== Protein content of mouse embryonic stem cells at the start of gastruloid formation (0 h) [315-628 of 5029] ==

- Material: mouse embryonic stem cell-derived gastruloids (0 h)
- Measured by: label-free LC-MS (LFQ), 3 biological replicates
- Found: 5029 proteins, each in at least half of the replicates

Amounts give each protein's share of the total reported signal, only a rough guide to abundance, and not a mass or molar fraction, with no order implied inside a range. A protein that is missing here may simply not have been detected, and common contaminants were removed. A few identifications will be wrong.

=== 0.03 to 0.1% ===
- Abcf2 ATP-binding cassette sub-family F member 2
- Actl6a Actin-like protein 6A
- Actn1 Alpha-actinin-1
- Adsl Adenylosuccinate lyase
- Adss2 Adenylosuccinate synthetase isozyme 2
- Ahsa1 Activator of 90 kDa heat shock protein ATPase homolog 1
- Aimp1 Aminoacyl tRNA synthase complex-interacting multifunctional protein 1
- Ak2 Adenylate kinase 2, mitochondrial
- Akap12 A-kinase anchor protein 12
- Aldh18a1 Delta-1-pyrroline-5-carboxylate synthase
- Aldh9a1 4-trimethylaminobutyraldehyde dehydrogenase
- Alyref/Alyref2 THO complex subunit 4
- Ap2a1 AP-2 complex subunit alpha-1
- Ap2a2 AP-2 complex subunit alpha-2
- Ap2b1 AP-2 complex subunit beta
- Apex1 DNA repair nuclease/redox regulator APEX1
- Api5 Apoptosis inhibitor 5
- Aprt Adenine phosphoribosyltransferase
- Atp1a1 Sodium/potassium-transporting ATPase subunit alpha-1
- Atp2a2 Sarcoplasmic/endoplasmic reticulum calcium ATPase 2
- Atp5f1c ATP synthase F(1) complex subunit gamma, mitochondrial
- Atp5mf ATP synthase F(0) complex subunit f, mitochondrial
- Atp5pb ATP synthase peripheral stalk subunit b, mitochondrial
- Atp5pd ATP synthase peripheral stalk subunit d, mitochondrial
- Atp6v1a V-type proton ATPase catalytic subunit A
- Atxn2l Ataxin-2-like protein
- Blmh Bleomycin hydrolase
- Bop1 Ribosome biogenesis protein BOP1
- Btf3 Transcription factor BTF3
- Calm3/Calm2/Calm1/… Calmodulin-3
- Cap1 Adenylyl cyclase-associated protein 1
- Caprin1 Caprin-1
- Cars1 Cysteine--tRNA ligase, cytoplasmic
- Cbx3 Chromobox protein homolog 3
- Cdc37 Hsp90 co-chaperone Cdc37
- Cdc5l Cell division cycle 5-like protein
- Cnot1 CCR4-NOT transcription complex subunit 1
- Copa Coatomer subunit alpha
- Copb1 Coatomer subunit beta
- Copb2 Coatomer subunit beta'
- Cox4i1 Cytochrome c oxidase subunit 4 isoform 1, mitochondrial
- Cox5a Cytochrome c oxidase subunit 5A, mitochondrial
- Csnk2a1 Casein kinase II subunit alpha
- Ctbp2 C-terminal-binding protein 2
- Ctnna1 Catenin alpha-1
- Ctps1 CTP synthase 1
- Ctsd Cathepsin D
- Cul4b Cullin-4B
- Cyb5r3 NADH-cytochrome b5 reductase 3
- Ddx1 ATP-dependent RNA helicase DDX1
- Ddx17 Probable ATP-dependent RNA helicase DDX17
- Ddx18 ATP-dependent RNA helicase DDX18
- Ddx46 Probable ATP-dependent RNA helicase DDX46
- Dkc1 H/ACA ribonucleoprotein complex subunit DKC1
- Dlat Dihydrolipoyllysine-residue acetyltransferase component of pyruvate dehydrogenase complex, mitochondrial
- Dld Dihydrolipoyl dehydrogenase, mitochondrial
- Dnajc7 DnaJ homolog subfamily C member 7
- Dnm1l Dynamin-1-like protein
- Dpp3 Dipeptidyl peptidase 3
- Dstn Destrin
- Eif1ax Eukaryotic translation initiation factor 1A, X-chromosomal
- Eif2a Eukaryotic translation initiation factor 2A
- Eif2s2 Eukaryotic translation initiation factor 2 subunit 2
- Eif2s3x Eukaryotic translation initiation factor 2 subunit 3, X-linked
- Eif3d Eukaryotic translation initiation factor 3 subunit D
- Eif3e Eukaryotic translation initiation factor 3 subunit E
- Eif3f Eukaryotic translation initiation factor 3 subunit F
- Eif3h Eukaryotic translation initiation factor 3 subunit H
- Eif3i Eukaryotic translation initiation factor 3 subunit I
- Eif3m Eukaryotic translation initiation factor 3 subunit M
- Eif4b Eukaryotic translation initiation factor 4B
- Eif5b Eukaryotic translation initiation factor 5B
- Elavl1 ELAV-like protein 1
- Erh Enhancer of rudimentary homolog
- Etf1 Eukaryotic peptide chain release factor subunit 1
- Etfa Electron transfer flavoprotein subunit alpha, mitochondrial
- Ezr Ezrin
- Fabp3 Fatty acid-binding protein, heart
- Farsa Phenylalanine--tRNA ligase alpha subunit
- Fdps Farnesyl pyrophosphate synthase
- Fh Fumarate hydratase, mitochondrial
- Fkbp3 Peptidyl-prolyl cis-trans isomerase FKBP3
- Ftl1 Ferritin light chain 1
- Ftsj3 pre-rRNA 2'-O-ribose RNA methyltransferase FTSJ3
- Fubp1 Far upstream element-binding protein 1
- Fxr1 RNA-binding protein FXR1
- G3bp2 Ras GTPase-activating protein-binding protein 2
- Gcn1 Stalled ribosome sensor GCN1
- Gcna Germ cell nuclear acidic protein
- Gemin5 Gem-associated protein 5
- Glo1 Lactoylglutathione lyase
- Glod4 Glyoxalase domain-containing protein 4
- Glrx3 Glutaredoxin-3
- Gmps GMP synthase [glutamine-hydrolyzing]
- Gnl3 Guanine nucleotide-binding protein-like 3
- Gnpda1 Glucosamine-6-phosphate deaminase 1
- Gstp1 Glutathione S-transferase P 1
- Gtpbp4 GTP-binding protein 4
- H1-2 Histone H1.2
- H1-4 Histone H1.4
- Hadha Trifunctional enzyme subunit alpha, mitochondrial
- Hat1 Histone acetyltransferase type B catalytic subunit
- Hcfc1 Host cell factor 1
- Hdac1 Histone deacetylase 1
- Hells Lymphocyte-specific helicase
- Hint1 Adenosine 5'-monophosphoramidase HINT1
- Hk2 Hexokinase-2
- Hnrnpa0 Heterogeneous nuclear ribonucleoprotein A0
- Hprt1 Hypoxanthine-guanine phosphoribosyltransferase
- Hsph1 Heat shock protein 105 kDa
- Huwe1 E3 ubiquitin-protein ligase HUWE1
- Hyou1 Hypoxia up-regulated protein 1
- Ide Insulin-degrading enzyme
- Idh1 Isocitrate dehydrogenase [NADP] cytoplasmic
- Idh2 Isocitrate dehydrogenase [NADP], mitochondrial
- Idh3a Isocitrate dehydrogenase [NAD] subunit alpha, mitochondrial
- Ilf2 Interleukin enhancer-binding factor 2
- Ilf3 Interleukin enhancer-binding factor 3
- Immt MICOS complex subunit Mic60
- Ipo7 Importin-7
- Iqgap1 Ras GTPase-activating-like protein IQGAP1
- Khsrp Far upstream element-binding protein 2
- Larp1 La-related protein 1
- Lbr Delta(14)-sterol reductase LBR
- Lig1 DNA ligase
- Lonp1 Lon protease homolog, mitochondrial
- Macf1 Microtubule-actin cross-linking factor 1, isoforms 1/2/3/4
- Map4 Microtubule-associated protein 4
- Mapk1 Mitogen-activated protein kinase 1
- Mars1 Methionine--tRNA ligase, cytoplasmic
- Mat2a S-adenosylmethionine synthase isoform type-2
- Mat2b Methionine adenosyltransferase 2 subunit beta
- Mdh1 Malate dehydrogenase, cytoplasmic
- Mov10 Putative helicase MOV-10
- Msn Moesin
- Mtco2 Cytochrome c oxidase subunit 2
- Mthfd1l Monofunctional C1-tetrahydrofolate synthase, mitochondrial
- Mtx2 Metaxin-2
- Myef2 Myelin expression factor 2
- Naa15 N-alpha-acetyltransferase 15, NatA auxiliary subunit
- Naca Nascent polypeptide-associated complex subunit alpha, muscle-specific form
- Nampt Nicotinamide phosphoribosyltransferase
- Nat10 RNA cytidine acetyltransferase
- Ncapd2 Condensin complex subunit 1
- Nedd4 E3 ubiquitin-protein ligase NEDD4
- Nme1 Nucleoside diphosphate kinase A
- Nmt1 Glycylpeptide N-tetradecanoyltransferase 1
- Nolc1 Nucleolar and coiled-body phosphoprotein 1
- Nop2 28S rRNA (cytosine-C(5))-methyltransferase
- Nop58 Nucleolar protein 58
- Nploc4 Nuclear protein localization protein 4 homolog
- Nsf Vesicle-fusing ATPase
- Numa1 Nuclear mitotic apparatus protein 1
- Nup133 Nuclear pore complex protein Nup133
- Nup155 Nuclear pore complex protein Nup155
- Nup93 Nuclear pore complex protein Nup93
- Nup98 Nuclear pore complex protein Nup98-Nup96
- Ogdh 2-oxoglutarate dehydrogenase complex component E1
- Ola1 Obg-like ATPase 1
- Pabpc4 Polyadenylate-binding protein
- Pabpn1 Polyadenylate-binding protein 2
- Park7 Parkinson disease protein 7 homolog
- Pdcd11 Protein RRP5 homolog
- Pdha1 Pyruvate dehydrogenase E1 component subunit alpha, somatic form, mitochondrial
- Pdhb Pyruvate dehydrogenase E1 component subunit beta, mitochondrial
- Pebp1 Phosphatidylethanolamine-binding protein 1
- Pelp1 Proline-, glutamic acid- and leucine-rich protein 1
- Pes1 Pescadillo homolog
- Pfkl ATP-dependent 6-phosphofructokinase, liver type
- Pfkp ATP-dependent 6-phosphofructokinase, platelet type
- Phgdh D-3-phosphoglycerate dehydrogenase
- Plaa Phospholipase A-2-activating protein
- Plec Plectin
- Plin3 Perilipin-3
- Pnp Purine nucleoside phosphorylase
- Pold1 DNA polymerase delta catalytic subunit
- Polr2a DNA-directed RNA polymerase II subunit RPB1
- Ppib Peptidyl-prolyl cis-trans isomerase B
- Ppm1g Protein phosphatase 1G
- Ppp1ca Serine/threonine-protein phosphatase PP1-alpha catalytic subunit
- Prdx2 Peroxiredoxin-2
- Prdx4 Peroxiredoxin-4
- Prmt1 Protein arginine N-methyltransferase 1
- Prpf19 Pre-mRNA-processing factor 19
- Prps2 Ribose-phosphate pyrophosphokinase 2
- Psip1 PC4 and SFRS1-interacting protein
- Psma2 Proteasome subunit alpha type-2
- Psma3 Proteasome subunit alpha type-3
- Psma4 Proteasome subunit alpha type-4
- Psma5 Proteasome subunit alpha type-5
- Psma6 Proteasome subunit alpha type-6
- Psma7 Proteasome subunit alpha type-7
- Psmb1 Proteasome subunit beta type-1
- Psmb2 Proteasome subunit beta type-2
- Psmb3 Proteasome subunit beta type-3
- Psmb5 Proteasome subunit beta type-5
- Psmb6 Proteasome subunit beta type-6
- Psmb7 Proteasome subunit beta type-7
- Psmc1 26S proteasome regulatory subunit 4
- Psmc2 26S proteasome regulatory subunit 7
- Psmc3 26S proteasome regulatory subunit 6A
- Psmc4 26S proteasome regulatory subunit 6B
- Psmc6 26S proteasome regulatory subunit 10B
- Psmd12 26S proteasome non-ATPase regulatory subunit 12
- Psmd13 26S proteasome non-ATPase regulatory subunit 13
- Psmd14 26S proteasome non-ATPase regulatory subunit 14
- Psmd5 26S proteasome non-ATPase regulatory subunit 5
- Psmd6 26S proteasome non-ATPase regulatory subunit 6
- Psmd7 26S proteasome non-ATPase regulatory subunit 7
- Psme3 Proteasome activator complex subunit 3
- Ptges3 Prostaglandin E synthase 3
- Qars1 Glutamine--tRNA ligase
- Ranbp1 Ran-specific GTPase-activating protein
- Ranbp2 E3 SUMO-protein ligase RanBP2
- Rbbp4 Histone-binding protein RBBP4
- Rbm14 RNA-binding protein 14
- Rbmxl1 RNA binding motif protein, X-linked-like-1
- Rbmxl2
- Rcc1 Regulator of chromosome condensation
- Rhoa Transforming protein RhoA
- Rif1 Telomere-associated protein RIF1
- Rpa1 Replication protein A 70 kDa DNA-binding subunit
- Rpl19 Large ribosomal subunit protein eL19
- Rpl21 Large ribosomal subunit protein eL21
- Rpl32 Large ribosomal subunit protein eL32
- Rpl34 Large ribosomal subunit protein eL34
- Rpl35 Large ribosomal subunit protein uL29
- Rpl35a Large ribosomal subunit protein eL33
- Rpl37a Large ribosomal subunit protein eL43
- Rpl38 Large ribosomal subunit protein eL38
- Rpn1 Dolichyl-diphosphooligosaccharide--protein glycosyltransferase subunit 1
- Rpn2 Dolichyl-diphosphooligosaccharide--protein glycosyltransferase subunit 2
- Rps10 Small ribosomal subunit protein eS10
- Rps23 Small ribosomal subunit protein uS12
- Rps24 Small ribosomal subunit protein eS24
- Rps26 Small ribosomal subunit protein eS26
- Rps27 Small ribosomal subunit protein eS27
- Rps28 Small ribosomal subunit protein eS28
- Rps29 Small ribosomal subunit protein uS14
- Rrm1 Ribonucleoside-diphosphate reductase large subunit
- Rrp12 RRP12-like protein
- Rtcb RNA-splicing ligase RtcB homolog
- Rtn4 Reticulon-4
- Ruvbl2 RuvB-like 2
- Sarnp SAP domain-containing ribonucleoprotein
- Sars1 Serine--tRNA ligase, cytoplasmic
- Septin1 Septin-1
- Sf3a1 Splicing factor 3A subunit 1
- Sf3a3 Splicing factor 3A subunit 3
- Sf3b2 Splicing factor 3B subunit 2
- Sfn 14-3-3 protein sigma
- Slc25a13 Electrogenic aspartate/glutamate antiporter SLC25A13, mitochondrial
- Slc3a2 Amino acid transporter heavy chain SLC3A2
- Smarca5 SWI/SNF-related matrix-associated actin-dependent regulator of chromatin subfamily A member 5
- Smarcc1 SWI/SNF complex subunit SMARCC1
- Smc2 Structural maintenance of chromosomes protein 2
- Snd1 Staphylococcal nuclease domain-containing protein 1
- Snrnp70 U1 small nuclear ribonucleoprotein 70 kDa
- Snrpb Small nuclear ribonucleoprotein-associated protein B
- Snrpd2 Small nuclear ribonucleoprotein Sm D2
- Snrpe Small nuclear ribonucleoprotein E
- Srm Spermidine synthase
- Srrm2 Serine/arginine repetitive matrix protein 2
- Srrt Serrate RNA effector molecule homolog
- Srsf1 Serine/arginine-rich splicing factor 1
- Srsf2 Serine/arginine-rich splicing factor 2
- Srsf3 Serine/arginine-rich splicing factor 3
- Srsf6 Serine/arginine-rich splicing factor 6
- Srsf7 Serine/arginine-rich splicing factor 7
- Ssrp1 FACT complex subunit SSRP1
- St13 Hsc70-interacting protein
- Strap Serine-threonine kinase receptor-associated protein
- Sugt1 Protein SGT1 homolog
- Sumo2 Small ubiquitin-related modifier 2
- Supt5h Transcription elongation factor SPT5
- Tagln2 Transgelin-2
- Tars1 Threonine--tRNA ligase 1, cytoplasmic
- Tcea1 Transcription elongation factor A protein 1
- Tcof1 Treacle protein
- Tex10 Testis-expressed protein 10
- Tfrc Transferrin receptor protein 1
- Tln1 Talin-1
- Tnpo1 Transportin-1
- Top1 DNA topoisomerase 1
- Tpp2 Tripeptidyl-peptidase 2
- Tpt1 Translationally-controlled tumor protein
- Trip12 E3 ubiquitin-protein ligase TRIP12
- Tuba1a Tubulin alpha-1A chain
- Tubb6 Tubulin beta-6 chain
- Txn Thioredoxin
- Txnrd1 Thioredoxin reductase 1, cytoplasmic
- U2af1 Splicing factor U2AF 35 kDa subunit
- U2af2 Splicing factor U2AF 65 kDa subunit
- Ube2i SUMO-conjugating enzyme UBC9
- Ube2n Ubiquitin-conjugating enzyme E2 N
- Ubxn1 UBX domain-containing protein 1
- Uchl1 Ubiquitin carboxyl-terminal hydrolase isozyme L1
- Uchl3/Uchl4 Ubiquitin carboxyl-terminal hydrolase isozyme L3
- Uggt1 UDP-glucose:glycoprotein glucosyltransferase 1
- Umps Uridine 5'-monophosphate synthase
- Upf1 Regulator of nonsense transcripts 1
- Uqcrc1 Cytochrome b-c1 complex subunit 1, mitochondrial
- Uqcrc2 Cytochrome b-c1 complex subunit 2, mitochondrial
- Usp5 Ubiquitin carboxyl-terminal hydrolase 5
- Usp7 Ubiquitin carboxyl-terminal hydrolase 7
- Utp20 Small subunit processome component 20 homolog
- Vapa Vesicle-associated membrane protein-associated protein A
- Vcl Vinculin
- Wars1 Tryptophan--tRNA ligase, cytoplasmic
- Wdr18 WD repeat-containing protein 18
- Wdr36 WD repeat domain 36
- Xpnpep1 Xaa-Pro aminopeptidase 1
- Ybx1 Y-box-binding protein 1
- Ywhah 14-3-3 protein eta